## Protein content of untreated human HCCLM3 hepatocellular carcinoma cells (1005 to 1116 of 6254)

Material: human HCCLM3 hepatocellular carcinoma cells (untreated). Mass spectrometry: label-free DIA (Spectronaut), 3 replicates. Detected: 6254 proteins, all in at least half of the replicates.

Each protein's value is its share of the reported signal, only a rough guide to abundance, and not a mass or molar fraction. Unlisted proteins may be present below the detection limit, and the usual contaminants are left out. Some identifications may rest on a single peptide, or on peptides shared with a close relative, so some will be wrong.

{"rank": 1005, "gene": "COMT", "amount (ppm)": 140}
{"rank": 1006, "gene": "RPLP1", "amount (ppm)": 140}
{"rank": 1007, "gene": "RPL39/RPL39P5", "amount (ppm)": 140}
{"rank": 1008, "gene": "IDH2", "amount (ppm)": 140}
{"rank": 1009, "gene": "SEC11A", "amount (ppm)": 140}
{"rank": 1010, "gene": "PFAS", "amount (ppm)": 140}
{"rank": 1011, "gene": "SAFB2", "amount (ppm)": 140}
{"rank": 1012, "gene": "PLIN3", "amount (ppm)": 140}
{"rank": 1013, "gene": "NDUFS1", "amount (ppm)": 140}
{"rank": 1014, "gene": "TBXAS1", "amount (ppm)": 140}
{"rank": 1015, "gene": "ELOC", "amount (ppm)": 140}
{"rank": 1016, "gene": "SMCHD1", "amount (ppm)": 140}
{"rank": 1017, "gene": "CCDC171", "amount (ppm)": 140}
{"rank": 1018, "gene": "TRIM47", "amount (ppm)": 140}
{"rank": 1019, "gene": "UBLCP1", "amount (ppm)": 140}
{"rank": 1020, "gene": "PSMD8", "amount (ppm)": 140}
{"rank": 1021, "gene": "RNPS1", "amount (ppm)": 140}
{"rank": 1022, "gene": "UPF1", "amount (ppm)": 140}
{"rank": 1023, "gene": "GNG12", "amount (ppm)": 140}
{"rank": 1024, "gene": "PSMD12", "amount (ppm)": 140}
{"rank": 1025, "gene": "NPM3", "amount (ppm)": 140}
{"rank": 1026, "gene": "CCAR1", "amount (ppm)": 140}
{"rank": 1027, "gene": "DPYSL3", "amount (ppm)": 140}
{"rank": 1028, "gene": "ALCAM", "amount (ppm)": 140}
{"rank": 1029, "gene": "LETM1", "amount (ppm)": 140}
{"rank": 1030, "gene": "USO1", "amount (ppm)": 140}
{"rank": 1031, "gene": "TIMM50", "amount (ppm)": 140}
{"rank": 1032, "gene": "SEC13", "amount (ppm)": 140}
{"rank": 1033, "gene": "TMCO1", "amount (ppm)": 140}
{"rank": 1034, "gene": "TXNL1", "amount (ppm)": 140}
{"rank": 1035, "gene": "KRTCAP2", "amount (ppm)": 140}
{"rank": 1036, "gene": "MSH6", "amount (ppm)": 140}
{"rank": 1037, "gene": "TPD52", "amount (ppm)": 140}
{"rank": 1038, "gene": "LIMA1", "amount (ppm)": 140}
{"rank": 1039, "gene": "TMEM205", "amount (ppm)": 140}
{"rank": 1040, "gene": "NOC2L", "amount (ppm)": 140}
{"rank": 1041, "gene": "RTN3", "amount (ppm)": 140}
{"rank": 1042, "gene": "KDM5C", "amount (ppm)": 140}
{"rank": 1043, "gene": "MAN2A1", "amount (ppm)": 140}
{"rank": 1044, "gene": "CTNNB1", "amount (ppm)": 140}
{"rank": 1045, "gene": "PRPF38A", "amount (ppm)": 140}
{"rank": 1046, "gene": "FKBP2", "amount (ppm)": 140}
{"rank": 1047, "gene": "RFC2", "amount (ppm)": 140}
{"rank": 1048, "gene": "PFKM", "amount (ppm)": 140}
{"rank": 1049, "gene": "UNKL", "amount (ppm)": 130}
{"rank": 1050, "gene": "RDH11", "amount (ppm)": 130}
{"rank": 1051, "gene": "XPOT", "amount (ppm)": 130}
{"rank": 1052, "gene": "PPP3CA", "amount (ppm)": 130}
{"rank": 1053, "gene": "ATP5PB", "amount (ppm)": 130}
{"rank": 1054, "gene": "NHP2", "amount (ppm)": 130}
{"rank": 1055, "gene": "HPCAL1", "amount (ppm)": 130}
{"rank": 1056, "gene": "PRPS1", "amount (ppm)": 130}
{"rank": 1057, "gene": "SEPTIN1", "amount (ppm)": 130}
{"rank": 1058, "gene": "ACAA2", "amount (ppm)": 130}
{"rank": 1059, "gene": "MARCHF5", "amount (ppm)": 130}
{"rank": 1060, "gene": "G3BP1", "amount (ppm)": 130}
{"rank": 1061, "gene": "PITPNB", "amount (ppm)": 130}
{"rank": 1062, "gene": "EIF5", "amount (ppm)": 130}
{"rank": 1063, "gene": "CAPG", "amount (ppm)": 130}
{"rank": 1064, "gene": "LIMK1", "amount (ppm)": 130}
{"rank": 1065, "gene": "CYFIP1", "amount (ppm)": 130}
{"rank": 1066, "gene": "ARL8B", "amount (ppm)": 130}
{"rank": 1067, "gene": "AHSA1", "amount (ppm)": 130}
{"rank": 1068, "gene": "DNAJA3", "amount (ppm)": 130}
{"rank": 1069, "gene": "LSM8", "amount (ppm)": 130}
{"rank": 1070, "gene": "SLC25A1", "amount (ppm)": 130}
{"rank": 1071, "gene": "SPANXA1", "amount (ppm)": 130}
{"rank": 1072, "gene": "LAMTOR4", "amount (ppm)": 130}
{"rank": 1073, "gene": "INTS11", "amount (ppm)": 130}
{"rank": 1074, "gene": "SPCS1", "amount (ppm)": 130}
{"rank": 1075, "gene": "HELZ", "amount (ppm)": 130}
{"rank": 1076, "gene": "PSMB4", "amount (ppm)": 130}
{"rank": 1077, "gene": "TRMT10C", "amount (ppm)": 130}
{"rank": 1078, "gene": "PCMT1", "amount (ppm)": 130}
{"rank": 1079, "gene": "PLOD2", "amount (ppm)": 130}
{"rank": 1080, "gene": "COQ6", "amount (ppm)": 130}
{"rank": 1081, "gene": "MSH2", "amount (ppm)": 130}
{"rank": 1082, "gene": "SMAD3", "amount (ppm)": 130}
{"rank": 1083, "gene": "STAU1", "amount (ppm)": 130}
{"rank": 1084, "gene": "NAT10", "amount (ppm)": 130}
{"rank": 1085, "gene": "TNFAIP2", "amount (ppm)": 130}
{"rank": 1086, "gene": "CSNK2A1", "amount (ppm)": 130}
{"rank": 1087, "gene": "UGT1A1", "amount (ppm)": 130}
{"rank": 1088, "gene": "PSME1", "amount (ppm)": 130}
{"rank": 1089, "gene": "PSMD7", "amount (ppm)": 130}
{"rank": 1090, "gene": "VSIG1", "amount (ppm)": 130}
{"rank": 1091, "gene": "VKORC1", "amount (ppm)": 130}
{"rank": 1092, "gene": "EIF3L", "amount (ppm)": 130}
{"rank": 1093, "gene": "RER1", "amount (ppm)": 130}
{"rank": 1094, "gene": "MPDU1", "amount (ppm)": 130}
{"rank": 1095, "gene": "ALDH9A1", "amount (ppm)": 130}
{"rank": 1096, "gene": "CHCHD2", "amount (ppm)": 130}
{"rank": 1097, "gene": "SLC2A1", "amount (ppm)": 130}
{"rank": 1098, "gene": "HNRNPA0", "amount (ppm)": 130}
{"rank": 1099, "gene": "RPS10", "amount (ppm)": 130}
{"rank": 1100, "gene": "ARF6", "amount (ppm)": 130}
{"rank": 1101, "gene": "PTGS2", "amount (ppm)": 130}
{"rank": 1102, "gene": "PSMD13", "amount (ppm)": 130}
{"rank": 1103, "gene": "TRMT2A", "amount (ppm)": 130}
{"rank": 1104, "gene": "NDUFA4", "amount (ppm)": 130}
{"rank": 1105, "gene": "MT-ND6", "amount (ppm)": 130}
{"rank": 1106, "gene": "CNOT1", "amount (ppm)": 130}
{"rank": 1107, "gene": "EIF3I", "amount (ppm)": 130}
{"rank": 1108, "gene": "PSMB3", "amount (ppm)": 130}
{"rank": 1109, "gene": "HEXB", "amount (ppm)": 130}
{"rank": 1110, "gene": "SERPINB6", "amount (ppm)": 130}
{"rank": 1111, "gene": "SNX3", "amount (ppm)": 130}
{"rank": 1112, "gene": "ACO1", "amount (ppm)": 130}
{"rank": 1113, "gene": "PSMD1", "amount (ppm)": 130}
{"rank": 1114, "gene": "CASK", "amount (ppm)": 130}
{"rank": 1115, "gene": "BAIAP2L1", "amount (ppm)": 130}
{"rank": 1116, "gene": "DDX18", "amount (ppm)": 130}